PF3D7_0423100 – AP complex subunit sigma, Plasmodium falciparum [Q8IFN5]

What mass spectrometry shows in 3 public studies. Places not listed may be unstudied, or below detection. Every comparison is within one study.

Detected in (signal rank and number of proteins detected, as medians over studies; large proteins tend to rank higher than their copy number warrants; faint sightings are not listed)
* asexual blood stage (Plasmodium falciparum with Homo sapiens); #2500 of 5900 (1 study)
* cultured cells; #2200 of 3800 (2 studies, 2000 to 2300)
* gametocytes; #2500 of 4300 (1 study)

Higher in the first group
* Plasmodium falciparum gametocytes in cultured human red blood cells; GD1 knockout vs wild type, day 5: 1.6x (n=5)